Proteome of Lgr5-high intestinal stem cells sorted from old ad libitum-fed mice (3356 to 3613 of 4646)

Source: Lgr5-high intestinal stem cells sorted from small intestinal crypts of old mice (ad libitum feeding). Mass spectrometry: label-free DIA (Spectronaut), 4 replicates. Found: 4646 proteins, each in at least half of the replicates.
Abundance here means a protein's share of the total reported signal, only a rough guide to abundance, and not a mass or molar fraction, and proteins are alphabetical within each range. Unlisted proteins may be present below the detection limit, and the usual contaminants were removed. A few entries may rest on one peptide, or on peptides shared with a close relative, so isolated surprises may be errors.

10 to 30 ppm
gene name	accession	description
A1cf	Q5YD48	APOBEC1 complementation factor
Aak1	Q3UHJ0	AP2-associated protein kinase 1
Abcb1b	P06795	ATP-dependent translocase ABCB1
Abr	Q5SSL4	Active breakpoint cluster region-related protein
Acot11	Q8VHQ9	Acyl-coenzyme A thioesterase 11
Agfg1	Q8K2K6	Arf-GAP domain and FG repeat-containing protein 1
Agps	Q8C0I1	Alkyldihydroxyacetonephosphate synthase, peroxisomal
Agr3	Q8R3W7	Anterior gradient protein 3
Alg11	Q3TZM9	GDP-Man:Man(3)GlcNAc(2)-PP-Dol alpha-1,2-mannosyltransferase
Anapc1	P53995	Anaphase-promoting complex subunit 1
Angel2	Q8K1C0	Protein angel homolog 2
Ankmy2	Q3TPE9	Ankyrin repeat and MYND domain-containing protein 2
Anks4b	Q8K3X6	Ankyrin repeat and SAM domain-containing protein 4B
Apaf1	O88879	Apoptotic protease-activating factor 1
Apoa4	P06728	Apolipoprotein A-IV
Araf	P04627	Serine/threonine-protein kinase A-Raf
Arfgap1	Q9EPJ9	ADP-ribosylation factor GTPase-activating protein 1
Arfgef2	A2A5R2	Brefeldin A-inhibited guanine nucleotide-exchange protein 2
Arhgap27	A2AB59	Rho GTPase-activating protein 27
Ascc1	Q9D8Z1	Activating signal cointegrator 1 complex subunit 1
Atp6v0a1	Q9Z1G4	V-type proton ATPase 116 kDa subunit a 1
Atxn2	O70305	Ataxin-2
B4galt1	P15535	Beta-1,4-galactosyltransferase 1
Bag5	Q8CI32	BAG family molecular chaperone regulator 5
Cc2d1b	Q8BRN9	Coiled-coil and C2 domain-containing protein 1B
Ccl6	P27784	C-C motif chemokine 6
Ccs	Q9WU84	Copper chaperone for superoxide dismutase
Ccz1	Q8C1Y8	Vacuolar fusion protein CCZ1 homolog
Cdhr5	Q8VHF2	Cadherin-related family member 5
Cdk5rap3	Q99LM2	CDK5 regulatory subunit-associated protein 3
Cdx2	P43241	Homeobox protein CDX-2
Cfl2	P45591	Cofilin-2
Chd1	P40201	Chromodomain-helicase-DNA-binding protein 1
Cib1	Q9Z0F4	Calcium and integrin-binding protein 1
Clcc1	Q99LI2	Chloride channel CLIC-like protein 1
Clec2i	Q9WVF9	C-type lectin domain family 2 member I
Clmn	Q8C5W0	Calmin
Clpb	Q60649	Mitochondrial disaggregase
Cmc2	Q8K199	COX assembly mitochondrial protein 2 homolog
Cnot8	Q9D8X5	CCR4-NOT transcription complex subunit 8
Cog1	Q9Z160	Conserved oligomeric Golgi complex subunit 1
Colgalt1	Q8K297	Procollagen galactosyltransferase 1
Commd3	Q63829	COMM domain-containing protein 3
Commd9	Q8K2Q0	COMM domain-containing protein 9
Cox7a1	P56392	Cytochrome c oxidase subunit 7A1, mitochondrial
Cpd	O89001	Carboxypeptidase D
Cpe	Q00493	Carboxypeptidase E
Ctnnbip1	Q9JJN6	Beta-catenin-interacting protein 1
Ctu2	Q3U308	Cytoplasmic tRNA 2-thiolation protein 2
Cul4b	A2A432	Cullin-4B
Cux1	P70403	Protein CASP
Cwf19l1	Q8CI33	CWF19-like protein 1
Cybc1	Q3TYS2	Cytochrome b-245 chaperone 1
Cyp27a1	Q9DBG1	Sterol 26-hydroxylase, mitochondrial
Dag1	Q62165	Dystroglycan 1
Dbr1	Q923B1	Lariat debranching enzyme
Dcaf1	Q80TR8	DDB1- and CUL4-associated factor 1
Dcxr	Q91X52	L-xylulose reductase
Ddrgk1	Q80WW9	DDRGK domain-containing protein 1
Ddx55	Q6ZPL9	ATP-dependent RNA helicase DDX55
Def6	Q8C2K1	Differentially expressed in FDCP 6
Dhx30	Q99PU8	ATP-dependent RNA helicase DHX30
Dhx8	A2A4P0	ATP-dependent RNA helicase DHX8
Dis3l2	Q8CI75	DIS3-like exonuclease 2
Dlg3	P70175	Disks large homolog 3
Dnah12	Q3V0Q1	Dynein axonemal heavy chain 12
Dnah3	Q8BW94	Dynein axonemal heavy chain 3
Dnm1	P39053	Dynamin-1
Ears2	Q9CXJ1	Nondiscriminating glutamyl-tRNA synthetase EARS2, mitochondrial
Eif4ebp1	Q60876	Eukaryotic translation initiation factor 4E-binding protein 1
Elmo1	Q8BPU7	Engulfment and cell motility protein 1
Epb41	P48193	Protein 4.1
Eri1	Q7TMF2	3'-5' exoribonuclease 1
Esrra	O08580	Steroid hormone receptor ERR1
Esyt2	Q3TZZ7	Extended synaptotagmin-2
Fam3c	Q91VU0	Protein FAM3C
Fcgrt	Q61559	IgG receptor FcRn large subunit p51
Fcho2	Q3UQN2	F-BAR domain only protein 2
Fmo5	P97872	Flavin-containing monooxygenase 5
Fntb	Q8K2I1	Protein farnesyltransferase subunit beta
Fsd1l	Q8BYN5	FSD1-like protein
Fyttd1	Q91Z49	UAP56-interacting factor
Galnt3	P70419	Polypeptide N-acetylgalactosaminyltransferase 3
Galt	Q03249	Galactose-1-phosphate uridylyltransferase
Gda	Q9R111	Guanine deaminase
Golga7	Q91W53	Golgin subfamily A member 7
Gopc	Q8BH60	Golgi-associated PDZ and coiled-coil motif-containing protein
Gosr2	O35166	Golgi SNAP receptor complex member 2
Gpalpp1	Q69ZC8	GPALPP motifs-containing protein 1
Gpr108	Q91WD0	Protein GPR108
Gsdme	Q9Z2D3	Gasdermin-E
Guk1	Q64520	Guanylate kinase
Hint3	Q9CPS6	Adenosine 5'-monophosphoramidase HINT3
Hsdl1	Q8BTX9	Inactive hydroxysteroid dehydrogenase-like protein 1
IntS13	Q8QZV7	Integrator complex subunit 13
Ints14	Q8R3P6	Integrator complex subunit 14
Itga1	Q3V3R4	Integrin alpha-1
Jmjd6	Q9ERI5	Bifunctional arginine demethylase and lysyl-hydroxylase JMJD6
Kiaa0319l	Q8K135	Dyslexia-associated protein KIAA0319-like protein
Kif11	Q6P9P6	Kinesin-like protein KIF11
Kif21a	Q9QXL2	Kinesin-like protein KIF21A
Las1l	A2BE28	Ribosomal biogenesis protein LAS1L
Lig3	P97386	DNA ligase 3
Lsm14a	Q8K2F8	Protein LSM14 homolog A
Man1a1	P45700	Mannosyl-oligosaccharide 1,2-alpha-mannosidase IA
Man2c1	Q91W89	Alpha-mannosidase 2C1
Map2k3	O09110	Dual specificity mitogen-activated protein kinase kinase 3
Mapk14	P47811	Mitogen-activated protein kinase 14
Mars2	Q499X9	Methionine--tRNA ligase, mitochondrial
Max	P28574	Protein max
Mcrip2	Q9CQB2	MAPK regulated corepressor interacting protein 2
Mecp2	Q9Z2D6	Methyl-CpG-binding protein 2
Mettl13	Q91YR5	eEF1A lysine and N-terminal methyltransferase
Mlxipl	Q99MZ3	Carbohydrate-responsive element-binding protein
Mmp14	P53690	Matrix metalloproteinase-14
Mov10	P23249	Putative helicase MOV-10
Mphosph6	Q9D1Q1	M-phase phosphoprotein 6
Mrgbp	Q9DAT2	MRG/MORF4L-binding protein
Mrpl52	Q9D0Y8	Large ribosomal subunit protein mL52
Mrpl54	Q9CPW3	Large ribosomal subunit protein mL54
Mrpl57	Q9CQF8	Large ribosomal subunit protein mL63
Mrps11	Q9DCA2	Small ribosomal subunit protein uS11m
Mrrf	Q9D6S7	Ribosome-recycling factor, mitochondrial
mt-Co3	P00416	Cytochrome c oxidase subunit 3
Mthfd2	P18155	Bifunctional methylenetetrahydrofolate dehydrogenase/cyclohydrolase, mitochondrial
Mtrf1l	Q8BJU9	Peptide chain release factor 1-like, mitochondrial
Nadsyn1	Q711T7	Glutamine-dependent NAD(+) synthetase
Nbn	Q9R207	Nibrin
Ncbp3	Q8BZR9	Nuclear cap-binding protein subunit 3
Ndc1	Q8VCB1	Nucleoporin NDC1
Ngef	Q8CHT1	Ephexin-1
Nmd3	Q99L48	60S ribosomal export protein NMD3
Nob1	Q8BW10	RNA-binding protein NOB1
Nol7	Q9D7Z3	U3 small nucleolar RNA-associated protein NOL7
Nol9	Q3TZX8	Polynucleotide 5'-hydroxyl-kinase NOL9
Nosip	Q9D6T0	Nitric oxide synthase-interacting protein
Nudcd3	Q8R1N4	NudC domain-containing protein 3
Nudt3	Q9JI46	Diphosphoinositol polyphosphate phosphohydrolase 1
Nufip2	Q5F2E7	FMR1-interacting protein NUFIP2
Nup37	Q9CWU9	Nucleoporin Nup37
Nvl	Q9DBY8	Nuclear valosin-containing protein-like
Oxnad1	Q8VE38	Oxidoreductase NAD-binding domain-containing protein 1
P06330	P06330	Ig heavy chain V region AC38 205.12
Pafah2	Q8VDG7	Platelet-activating factor acetylhydrolase 2, cytoplasmic
Pcyt1a	P49586	Choline-phosphate cytidylyltransferase A
Pea15	Q62048	Astrocytic phosphoprotein PEA-15
Phip	Q8VDD9	PH-interacting protein
Pkig	O70139	cAMP-dependent protein kinase inhibitor gamma
Pkn2	Q8BWW9	Serine/threonine-protein kinase N2
Pno1	Q9CPS7	RNA-binding protein PNO1
Polr3f	Q921X6	DNA-directed RNA polymerase III subunit RPC6
Ppp1r2	Q9DCL8	Protein phosphatase inhibitor 2
Ppp6r1	Q7TSI3	Serine/threonine-protein phosphatase 6 regulatory subunit 1
Ptpn1	P35821	Tyrosine-protein phosphatase non-receptor type 1
Ptpn11	P35235	Tyrosine-protein phosphatase non-receptor type 11
Q3TQI7	Q3TQI7	Splicing factor C9orf78 homolog
Q9CWU4	Q9CWU4	UPF0690 protein C1orf52 homolog
Qrsl1	Q9CZN8	Glutamyl-tRNA(Gln) amidotransferase subunit A, mitochondrial
Rab27a	Q9ERI2	Ras-related protein Rab-27A
Rab3gap2	Q8BMG7	Rab3 GTPase-activating protein non-catalytic subunit
Rab8b	P61028	Ras-related protein Rab-8B
Rab9a	Q9R0M6	Ras-related protein Rab-9A
Racgap1	Q9WVM1	Rac GTPase-activating protein 1
Rbbp6	P97868	E3 ubiquitin-protein ligase RBBP6
Rbbp9	O88851	Serine hydrolase RBBP9
Rbm28	Q8CGC6	RNA-binding protein 28
Rbm33	Q9CXK9	RNA-binding protein 33
Rcn2	Q8BP92	Reticulocalbin-2
Rexo2	Q9D8S4	Oligoribonuclease, mitochondrial
Rheb	Q921J2	GTP-binding protein Rheb
Rnf2	Q9CQJ4	E3 ubiquitin-protein ligase RING2
Rnf213	E9Q555	E3 ubiquitin-protein ligase RNF213
Rock1	P70335	Rho-associated protein kinase 1
Rpp40	Q8R1F9	Ribonuclease P protein subunit p40
Rprd2	Q6NXI6	Regulation of nuclear pre-mRNA domain-containing protein 2
Rrm2	P11157	Ribonucleoside-diphosphate reductase subunit M2
Scamp1	Q8K021	Secretory carrier-associated membrane protein 1
Sdhaf1	Q3U276	Succinate dehydrogenase assembly factor 1, mitochondrial
Sel1l	Q9Z2G6	Protein sel-1 homolog 1
Selenoo	Q9DBC0	Protein adenylyltransferase SelO, mitochondrial
Sema4b	Q62179	Semaphorin-4B
Sepsecs	Q6P6M7	O-phosphoseryl-tRNA(Sec) selenium transferase
Setd2	E9Q5F9	Histone-lysine N-methyltransferase SETD2
Sfr1	Q8BP27	Swi5-dependent recombination DNA repair protein 1 homolog
Siae	P70665	Sialate O-acetylesterase
Sigmar1	O55242	Sigma non-opioid intracellular receptor 1
Sil1	Q9EPK6	Nucleotide exchange factor SIL1
Slx9	P58468	Ribosome biogenesis protein SLX9 homolog
Smad4	P97471	Mothers against decapentaplegic homolog 4
Smap2	Q7TN29	Stromal membrane-associated protein 2
Smpdl3a	P70158	Cyclic GMP-AMP phosphodiesterase SMPDL3A
Smug1	Q6P5C5	Single-strand selective monofunctional uracil DNA glycosylase
Snx27	Q3UHD6	Sorting nexin-27
Specc1l	Q2KN98	Cytospin-A
Spint1	Q9R097	Kunitz-type protease inhibitor 1
Spryd7	Q3TFQ1	SPRY domain-containing protein 7
Sra1	Q80VJ2	Steroid receptor RNA activator 1
Ss18	Q62280	Protein SSXT
Stambp	Q9CQ26	STAM-binding protein
Stau1	Q9Z108	Double-stranded RNA-binding protein Staufen homolog 1
Stk3	Q9JI10	Serine/threonine-protein kinase 3
Strip1	Q8C079	Striatin-interacting protein 1
Stx18	Q8VDS8	Syntaxin-18
Stx8	O88983	Syntaxin-8
Suv39h1	O54864	Histone-lysine N-methyltransferase SUV39H1
Suz12	Q80U70	Polycomb protein Suz12
Svil	Q8K4L3	Supervillin
Syap1	Q9D5V6	Synapse-associated protein 1
Synrg	Q5SV85	Synergin gamma
Szrd1	Q6NXN1	SUZ RNA-binding domain-containing
Taf6	Q62311	Transcription initiation factor TFIID subunit 6
Tap1	P21958	Antigen peptide transporter 1
Tbc1d17	Q8BYH7	TBC1 domain family member 17
Tbc1d4	Q8BYJ6	TBC1 domain family member 4
Tbc1d8b	A3KGB4	TBC1 domain family member 8B
Tbl1xr1	Q8BHJ5	F-box-like/WD repeat-containing protein TBL1XR1
Tcea3	P23881	Transcription elongation factor A protein 3
Tdp2	Q9JJX7	Tyrosyl-DNA phosphodiesterase 2
Tfip11	Q9ERA6	Tuftelin-interacting protein 11
Thnsl2	Q80W22	Threonine synthase-like 2
Thoc3	Q8VE80	THO complex subunit 3
Tifa	Q793I8	TRAF-interacting protein with FHA domain-containing protein A
Tm9sf1	Q9DBU0	Transmembrane 9 superfamily member 1
Tmem236	A2ARJ3	Transmembrane protein 236
Tmt1b	Q9DD20	Thiol S-methyltransferase TMT1B
Tmx4	Q8C0L0	Thioredoxin-related transmembrane protein 4
Tnik	P83510	Traf2 and NCK-interacting protein kinase
Tpmt	O55060	Thiopurine S-methyltransferase
Trim33	Q99PP7	E3 ubiquitin-protein ligase TRIM33
Trpm4	Q7TN37	Transient receptor potential cation channel subfamily M member 4
Tsc22d1	P62500	TSC22 domain family protein 1
Tubgcp2	Q921G8	Gamma-tubulin complex component 2
Tut1	Q8R3F9	Speckle targeted PIP5K1A-regulated poly(A) polymerase
Ube2h	P62257	Ubiquitin-conjugating enzyme E2 H
Ube4a	E9Q735	Ubiquitin conjugation factor E4 A
Ublcp1	Q8BGR9	Ubiquitin-like domain-containing CTD phosphatase 1
Ubqln4	Q99NB8	Ubiquilin-4
Ubr7	Q8BU04	Putative E3 ubiquitin-protein ligase UBR7
Unc45a	Q99KD5	Protein unc-45 homolog A
Uprt	B1AVZ0	Uracil phosphoribosyltransferase homolog
Usp24	B1AY13	Ubiquitin carboxyl-terminal hydrolase 24
Usp48	Q3V0C5	Ubiquitin carboxyl-terminal hydrolase 48
Utp3	Q9JI13	Something about silencing protein 10
Vma22	Q8VE99	Vacuolar ATPase assembly protein VMA22
Vps26c	O35075	Vacuolar protein sorting-associated protein 26C
Wapl	Q65Z40	Wings apart-like protein homolog
Wbp2	P97765	WW domain-binding protein 2
Wdr11	Q8K1X1	WD repeat-containing protein 11
Wdr73	Q9CWR1	Integrator complex assembly factor WDR73
Wrnip1	Q91XU0	ATPase WRNIP1
Ythdc1	E9Q5K9	YTH domain-containing protein 1
Zc3h14	Q8BJ05	Zinc finger CCCH domain-containing protein 14
Zfand6	Q9DCH6	AN1-type zinc finger protein 6
Znf280c	Q6P3Y5	Zinc finger protein 280C
Znf622	Q91VY9	Cytoplasmic 60S subunit biogenesis factor ZNF622
Znf830	Q8R1N0	Zinc finger protein 830
Zng1	Q8VEH6	Zinc-regulated GTPase metalloprotein activator 1
Znrd2	P56873	Protein ZNRD2